Title: ACTB (Actin beta), Oryctolagus cuniculus

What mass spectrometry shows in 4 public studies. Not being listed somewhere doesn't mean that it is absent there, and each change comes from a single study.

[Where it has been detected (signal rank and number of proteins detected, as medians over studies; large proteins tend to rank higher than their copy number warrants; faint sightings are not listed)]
seminal plasma  rank 21 of 460 (1 study)
liver  rank 46 of 1100 (1 study)
liver (Oryctolagus cuniculus with Rabbit haemorrhagic disease virus)  rank 78 of 1200 (1 study)

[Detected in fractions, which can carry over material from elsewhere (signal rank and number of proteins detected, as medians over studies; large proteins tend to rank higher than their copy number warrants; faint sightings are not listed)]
brain, extracellular vesicles  rank 5 of 1600 (1 study)
blood serum, depleted of abundant proteins (Oryctolagus cuniculus with Schistosoma japonicum)  rank 43 of 280 (1 study)
blood serum, depleted of abundant proteins  rank 45 of 310 (1 study)